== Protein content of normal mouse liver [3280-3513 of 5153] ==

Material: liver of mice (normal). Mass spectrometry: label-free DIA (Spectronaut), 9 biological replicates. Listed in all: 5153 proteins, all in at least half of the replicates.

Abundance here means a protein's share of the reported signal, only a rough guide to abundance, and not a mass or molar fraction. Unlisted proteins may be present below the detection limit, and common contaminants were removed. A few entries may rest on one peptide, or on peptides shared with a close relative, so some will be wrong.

Rank	Gene name	Protein	Share (ppm)	Detected in
3280	Amy2a5	Pancreatic alpha-amylase 2a5	9.8	9/9
3281	Trim56	E3 ubiquitin-protein ligase TRIM56	9.8	9/9
3282	Cpsf6	Cleavage and polyadenylation specificity factor subunit 6	9.8	9/9
3283	Zfand6	AN1-type zinc finger protein 6	9.8	9/9
3284	Kdelr2	ER lumen protein-retaining receptor 2	9.8	9/9
3285	Vars2	Valine--tRNA ligase, mitochondrial	9.7	9/9
3286	Abraxas2	BRISC complex subunit Abraxas 2	9.7	9/9
3287	Rfc2	Replication factor C subunit 2	9.7	9/9
3288	Lamtor3	Ragulator complex protein LAMTOR3	9.7	9/9
3289	Mtif2	Translation initiation factor IF-2, mitochondrial	9.7	9/9
3290	Adap2	Arf-GAP with dual PH domain-containing protein 2	9.7	9/9
3291	Cmtm8	CKLF-like MARVEL transmembrane domain-containing protein 8	9.7	8/9
3292	Vps13c	Intermembrane lipid transfer protein VPS13C	9.7	9/9
3293	Pea15	Astrocytic phosphoprotein PEA-15	9.7	9/9
3294	Ppfibp2	Liprin-beta-2	9.7	9/9
3295	Phospho1	Phosphoethanolamine/phosphocholine phosphatase	9.7	9/9
3296	Slc39a7	Zinc transporter SLC39A7	9.7	9/9
3297	Uap1	UDP-N-acetylhexosamine pyrophosphorylase	9.7	9/9
3298	Pcnp	PEST proteolytic signal-containing nuclear protein	9.7	9/9
3299	Erbin	Erbin	9.7	9/9
3300	Ranbp10	Ran-binding protein 10	9.7	9/9
3301	Sars2	Serine--tRNA ligase, mitochondrial	9.7	9/9
3302	C8b	Complement component C8 beta chain	9.7	9/9
3303	Dtymk	Thymidylate kinase	9.6	9/9
3304	Atg16l1	Autophagy-related protein 16-1	9.6	9/9
3305	Plin5	Perilipin-5	9.6	9/9
3306	Prrc2c	Protein PRRC2C	9.6	9/9
3307	Setx	Probable helicase senataxin	9.6	9/9
3308	Nub1	NEDD8 ultimate buster 1	9.6	9/9
3309	Ttll12	Tubulin--tyrosine ligase-like protein 12	9.6	9/9
3310	Cog5	Conserved oligomeric Golgi complex subunit 5	9.6	9/9
3311	Wdfy1	WD repeat and FYVE domain-containing protein 1	9.6	9/9
3312	Nmt2	Glycylpeptide N-tetradecanoyltransferase 2	9.6	9/9
3313	Numa1	Nuclear mitotic apparatus protein 1	9.6	9/9
3314	Crygn	Gamma-crystallin N	9.6	9/9
3315	Dpagt1	UDP-N-acetylglucosamine--dolichyl-phosphate N-acetylglucosaminephosphotransferase	9.6	9/9
3316	Yif1b	Protein YIF1B	9.6	9/9
3317	Rilp	Rab-interacting lysosomal protein	9.6	9/9
3318	Afm	Afamin	9.6	9/9
3319	Exosc9	Exosome complex component RRP45	9.6	9/9
3320	Vamp7	Vesicle-associated membrane protein 7	9.6	9/9
3321	Pigs	GPI-anchor transamidase component PIGS	9.5	9/9
3322	Rnf14	E3 ubiquitin-protein ligase RNF14	9.5	9/9
3323	Myo1e	Unconventional myosin-Ie	9.5	9/9
3324	Tjp3	Tight junction protein ZO-3	9.5	9/9
3325	Reps1	RalBP1-associated Eps domain-containing protein 1	9.5	9/9
3326	Vps35l	VPS35 endosomal protein-sorting factor-like	9.5	9/9
3327	Coa3	Cytochrome c oxidase assembly factor 3 homolog, mitochondrial	9.5	9/9
3328	Inpp5f	Phosphatidylinositide phosphatase SAC2	9.5	9/9
3329	Dhodh	Dihydroorotate dehydrogenase (quinone), mitochondrial	9.5	9/9
3330	Pam16	Mitochondrial import inner membrane translocase subunit TIM16	9.5	9/9
3331	Slc25a46	Mitochondrial outer membrane protein SLC25A46	9.5	9/9
3332	Amy1	Alpha-amylase 1	9.5	9/9
3333	Mrpl27	Large ribosomal subunit protein bL27m	9.5	9/9
3334	Lpin2	Phosphatidate phosphatase LPIN2	9.5	9/9
3335	Ranbp3	Ran-binding protein 3	9.5	9/9
3336	Mrpl16	Large ribosomal subunit protein uL16m	9.5	9/9
3337	Heatr3	HEAT repeat-containing protein 3	9.5	9/9
3338	Fuca1	Tissue alpha-L-fucosidase	9.5	9/9
3339	Gatm	Glycine amidinotransferase, mitochondrial	9.4	9/9
3340	Luc7l3	Luc7-like protein 3	9.4	9/9
3341	Rab35	Ras-related protein Rab-35	9.4	9/9
3342	Cad	Multifunctional protein CAD	9.4	9/9
3343	Lrrfip2	Leucine-rich repeat flightless-interacting protein 2	9.4	9/9
3344	Nudt16	U8 snoRNA-decapping enzyme	9.4	9/9
3345	Grb7	Growth factor receptor-bound protein 7	9.4	9/9
3346	Pgpep1	Pyroglutamyl-peptidase 1	9.4	9/9
3347	Ppip5k2	Inositol hexakisphosphate and diphosphoinositol-pentakisphosphate kinase 2	9.4	9/9
3348	Raver1	Ribonucleoprotein PTB-binding 1	9.4	9/9
3349	Cst3	Cystatin-C	9.4	7/9
3350	Nop10	H/ACA ribonucleoprotein complex subunit 3	9.4	8/9
3351	Ogfr	Opioid growth factor receptor	9.4	9/9
3352	Sel1l	Protein sel-1 homolog 1	9.3	9/9
3353	Prpf6	Pre-mRNA-processing factor 6	9.3	9/9
3354	Rheb	GTP-binding protein Rheb	9.3	9/9
3355	Akap8	A-kinase anchor protein 8	9.3	9/9
3356	Osbpl9	Oxysterol-binding protein-related protein 9	9.3	9/9
3357	Rapgef5	Rap guanine nucleotide exchange factor 5	9.3	9/9
3358	Vps26c	Vacuolar protein sorting-associated protein 26C	9.3	9/9
3359	Ece1	Endothelin-converting enzyme 1	9.3	9/9
3360	Stab2	Stabilin-2	9.3	9/9
3361	Stam	Signal transducing adapter molecule 1	9.3	9/9
3362	Csrp3	Cysteine and glycine-rich protein 3	9.3	9/9
3363	Scyl2	SCY1-like protein 2	9.3	9/9
3364	Cd5l	CD5 antigen-like	9.3	9/9
3365	Hip1	Huntingtin-interacting protein 1	9.3	9/9
3366	Galnt4	Polypeptide N-acetylgalactosaminyltransferase 4	9.3	9/9
3367	Pid1	PTB-containing, cubilin and LRP1-interacting protein	9.2	9/9
3368	Tppp	Tubulin polymerization-promoting protein	9.2	9/9
3369	Lrrc57	Leucine-rich repeat-containing protein 57	9.2	9/9
3370	Tap2	Antigen peptide transporter 2	9.2	9/9
3371	Tmx4	Thioredoxin-related transmembrane protein 4	9.2	9/9
3372	Syngr2	Synaptogyrin-2	9.2	8/9
3373	Slain2	SLAIN motif-containing protein 2	9.2	9/9
3374	Vps11	Vacuolar protein sorting-associated protein 11 homolog	9.2	9/9
3375	Snca	Alpha-synuclein	9.2	9/9
3376	Hmox1	Heme oxygenase 1	9.2	9/9
3377	Ilvbl	2-hydroxyacyl-CoA lyase 2	9.2	9/9
3378	Mrpl1	Large ribosomal subunit protein uL1m	9.2	9/9
3379	Rragc	Ras-related GTP-binding protein C	9.2	9/9
3380	Pigk	GPI-anchor transamidase	9.2	9/9
3381	Pdk4	[Pyruvate dehydrogenase (acetyl-transferring)] kinase isozyme 4, mitochondrial	9.2	9/9
3382	Septin8	Septin-8	9.1	9/9
3383	Ppig	Peptidyl-prolyl cis-trans isomerase G	9.1	9/9
3384	Naaa	N-acylethanolamine-hydrolyzing acid amidase	9.1	7/9
3385	Epb41l2	Band 4.1-like protein 2	9.1	9/9
3386	Ptp4a2	Protein tyrosine phosphatase type IVA 2	9.1	9/9
3387	Galc	Galactocerebrosidase	9.1	9/9
3388	Ints1	Integrator complex subunit 1	9	7/9
3389	Yif1a	Protein YIF1A	9	9/9
3390	Sart3	Spliceosome associated factor 3, U4/U6 recycling protein	9	9/9
3391	Lrrfip1	Leucine-rich repeat flightless-interacting protein 1	9	9/9
3392	Plcg1	1-phosphatidylinositol 4,5-bisphosphate phosphodiesterase gamma-1	9	9/9
3393	Clec2d	C-type lectin domain family 2 member D	9	9/9
3394	Ubap2l	Ubiquitin-associated protein 2-like	9	9/9
3395	Stk24	Serine/threonine-protein kinase 24	9	9/9
3396	Mcrip2	MAPK regulated corepressor interacting protein 2	9	9/9
3397	Sltm	SAFB-like transcription modulator	9	9/9
3398	Krt7	Keratin, type II cytoskeletal 7	9	9/9
3399	Gorasp1	Golgi reassembly-stacking protein 1	9	9/9
3400	Zc3h18	Zinc finger CCCH domain-containing protein 18	9	9/9
3401	Ppm1g	Protein phosphatase 1G	9	9/9
3402	Eif2d	Eukaryotic translation initiation factor 2D	9	9/9
3403	Stk4	Serine/threonine-protein kinase 4	9	9/9
3404	Mcu	Calcium uniporter protein, mitochondrial	8.9	9/9
3405	Bccip	BRCA2 and CDKN1A-interacting protein	8.9	9/9
3406	Bhmt2	S-methylmethionine--homocysteine S-methyltransferase BHMT2	8.9	8/9
3407	Tp53bp2	Apoptosis-stimulating of p53 protein 2	8.9	8/9
3408	Rnase4	Ribonuclease 4	8.9	9/9
3409	Nfic	Nuclear factor 1 C-type	8.9	9/9
3410	Stxbp2	Syntaxin-binding protein 2	8.9	9/9
3411	Zc3h15	Zinc finger CCCH domain-containing protein 15	8.9	9/9
3412	Nop16	Nucleolar protein 16	8.9	9/9
3413	Syvn1	E3 ubiquitin-protein ligase synoviolin	8.9	9/9
3414	Ctbs	Di-N-acetylchitobiase	8.9	9/9
3415	Slc66a2	Solute carrier family 66 member 2	8.9	9/9
3416	Vps4a	Vacuolar protein sorting-associated protein 4A	8.9	9/9
3417	Crp	C-reactive protein	8.9	9/9
3418	Ctdsp1	Carboxy-terminal domain RNA polymerase II polypeptide A small phosphatase 1	8.9	9/9
3419	Mrpl40	Large ribosomal subunit protein mL40	8.9	9/9
3420	Immp2l	Mitochondrial inner membrane protease subunit 2	8.8	9/9
3421	Psat1	Phosphoserine aminotransferase	8.8	6/9
3422	Plvap	Plasmalemma vesicle-associated protein	8.8	9/9
3423	Isyna1	Inositol-3-phosphate synthase 1	8.8	9/9
3424	Vasp	Vasodilator-stimulated phosphoprotein	8.8	9/9
3425	Plekhf1	Pleckstrin homology domain-containing family F member 1	8.8	9/9
3426	Timm21	Mitochondrial import inner membrane translocase subunit Tim21	8.8	9/9
3427	Snta1	Alpha-1-syntrophin	8.8	9/9
3428	Thoc3	THO complex subunit 3	8.8	8/9
3429	Pgap1	GPI inositol-deacylase	8.8	9/9
3430	Psph	Phosphoserine phosphatase	8.8	9/9
3431	Osbpl8	Oxysterol-binding protein-related protein 8	8.8	9/9
3432	Nmnat3	Nicotinamide/nicotinic acid mononucleotide adenylyltransferase 3	8.8	9/9
3433	Polr2c	DNA-directed RNA polymerase II subunit RPB3	8.8	9/9
3434	Dpp9	Dipeptidyl peptidase 9	8.8	9/9
3435	Asrgl1	Isoaspartyl peptidase/L-asparaginase	8.7	9/9
3436	Dguok	Deoxyguanosine kinase, mitochondrial	8.7	9/9
3437	Tmem41b	Transmembrane protein 41B	8.7	8/9
3438	Cyrib	CYFIP-related Rac1 interactor B	8.7	9/9
3439	Syap1	Synapse-associated protein 1	8.7	9/9
3440	Fars2	Phenylalanine--tRNA ligase, mitochondrial	8.7	9/9
3441	Adck5	Uncharacterized aarF domain-containing protein kinase 5	8.7	9/9
3442	Hccs	Holocytochrome c-type synthase	8.7	9/9
3443	Ggt5	Glutathione hydrolase 5 proenzyme	8.7	9/9
3444	Plekha6	Pleckstrin homology domain-containing family A member 6	8.7	9/9
3445	Trappc2	Trafficking protein particle complex subunit 2	8.7	9/9
3446	Fip1l1	Pre-mRNA 3'-end-processing factor FIP1	8.7	9/9
3447	Tmem106b	Transmembrane protein 106B	8.6	9/9
3448	Ank3	Ankyrin-3	8.6	9/9
3449	Nanp	N-acylneuraminate-9-phosphatase	8.6	9/9
3450	Nck1	SH2/SH3 adapter protein Nck1	8.6	9/9
3451	Slc27a1	Long-chain fatty acid transport protein 1	8.6	9/9
3452	Snx1	Sorting nexin-1	8.6	9/9
3453	Gmfg	Glia maturation factor gamma	8.6	9/9
3454	Gpat4	Glycerol-3-phosphate acyltransferase 4	8.6	9/9
3455	Pkn1	Serine/threonine-protein kinase N1	8.6	9/9
3456	Abcd2	ATP-binding cassette sub-family D member 2	8.6	8/9
3457	Gigyf2	GRB10-interacting GYF protein 2	8.6	9/9
3458	Abca8b	ABC-type organic anion transporter ABCA8B	8.6	9/9
3459	Il1rap	Interleukin-1 receptor accessory protein	8.5	9/9
3460	Gosr2	Golgi SNAP receptor complex member 2	8.5	9/9
3461	Cnpy4	Protein canopy homolog 4	8.5	9/9
3462	Arhgap17	Rho GTPase-activating protein 17	8.5	9/9
3463	Ssu72	RNA polymerase II subunit A C-terminal domain phosphatase SSU72	8.5	9/9
3464	Uros	Uroporphyrinogen-III synthase	8.5	9/9
3465	Trmu	Mitochondrial tRNA-specific 2-thiouridylase 1	8.5	9/9
3466	Vcpip1	Deubiquitinating protein VCPIP1	8.5	9/9
3467	Cwc15	Spliceosome-associated protein CWC15 homolog	8.5	8/9
3468	Nhsl3	NHS-like protein 3	8.5	9/9
3469	Arih2	E3 ubiquitin-protein ligase ARIH2	8.5	9/9
3470	Trappc2l	Trafficking protein particle complex subunit 2-like protein	8.5	9/9
3471	Ppme1	Protein phosphatase methylesterase 1	8.5	9/9
3472	Sntb2	Beta-2-syntrophin	8.4	9/9
3473	Tmem230	Transmembrane protein 230	8.4	7/9
3474	Spg7	Mitochondrial inner membrane m-AAA protease component paraplegin	8.4	9/9
3475	Dr1	Protein Dr1	8.4	9/9
3476	Pspc1	Paraspeckle component 1	8.4	9/9
3477	Col6a5	Collagen alpha-5(VI) chain	8.4	9/9
3478	Xpo4	Exportin-4	8.4	9/9
3479	Npl	N-acetylneuraminate lyase	8.4	9/9
3480	Diaph1	Protein diaphanous homolog 1	8.4	9/9
3481	Vti1b	Vesicle transport through interaction with t-SNAREs homolog 1B	8.4	8/9
3482	Ank1	Ankyrin-1	8.4	9/9
3483	Fyco1	FYVE and coiled-coil domain-containing protein 1	8.4	9/9
3484	Map2k3	Dual specificity mitogen-activated protein kinase kinase 3	8.4	9/9
3485	Dnajc1	DnaJ homolog subfamily C member 1	8.4	9/9
3486	Slc25a44	Solute carrier family 25 member 44	8.4	9/9
3487	Ryr2	Ryanodine receptor 2	8.4	9/9
3488	Acp2	Lysosomal acid phosphatase	8.4	9/9
3489	Saa4	Serum amyloid A-4 protein	8.4	8/9
3490	Smpd2	Sphingomyelin phosphodiesterase 2	8.3	9/9
3491	Sumo2	Small ubiquitin-related modifier 2	8.3	9/9
3492	Cmpk2	UMP-CMP kinase 2, mitochondrial	8.3	9/9
3493	Treml1	Trem-like transcript 1 protein	8.3	9/9
3494	Lgals3	Galectin-3	8.3	9/9
3495	Ccny	Cyclin-Y	8.3	9/9
3496	Ube2o	(E3-independent) E2 ubiquitin-conjugating enzyme UBE2O	8.3	9/9
3497	Ano10	Anoctamin-10	8.2	9/9
3498	Tmem86b	Lysoplasmalogenase TMEM86B	8.2	6/9
3499	Dynlt3	Dynein light chain Tctex-type 3	8.2	9/9
3500	Cln5	Bis(monoacylglycero)phosphate synthase CLN5	8.2	9/9
3501	Nudcd1	NudC domain-containing protein 1	8.2	9/9
3502	Arvcf	Splicing regulator ARVCF	8.2	9/9
3503	Scrib	Protein scribble homolog	8.2	9/9
3504	Dennd10	DENN domain-containing protein 10	8.2	9/9
3505	Gnl1	Guanine nucleotide-binding protein-like 1	8.2	9/9
3506	Septin4	Septin-4	8.2	9/9
3507	Emilin1	EMILIN-1	8.2	9/9
3508	Rad21	Double-strand-break repair protein rad21 homolog	8.2	9/9
3509	Pds5b	Sister chromatid cohesion protein PDS5 homolog B	8.2	9/9
3510	Mtus1	Microtubule-associated tumor suppressor 1 homolog	8.2	9/9
3511	Gapvd1	GTPase-activating protein and VPS9 domain-containing protein 1	8.1	9/9
3512	Galns	N-acetylgalactosamine-6-sulfatase	8.1	9/9
3513	Xpo5	Exportin-5	8.1	9/9